Arabidopsis thaliana M18 aspartyl aminopeptidase2 (At5g04710)

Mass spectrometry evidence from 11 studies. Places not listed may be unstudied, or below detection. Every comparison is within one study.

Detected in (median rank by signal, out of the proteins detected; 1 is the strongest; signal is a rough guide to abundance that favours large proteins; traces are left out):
whole plant: no. 2300 of 4800 (2 studies, 1800 to 2800)
seedling: no. 2600 of 5400 (5 studies, 2400 to 3400)
rosette: no. 2500 of 4000 (2 studies, 1700 to 3300)
leaf: no. 2900 of 4300 (1 study)
shoot: no. 3600 of 6100 (2 studies, 3100 to 4100)
root: no. 4600 of 7300 (2 studies, 4300 to 4900)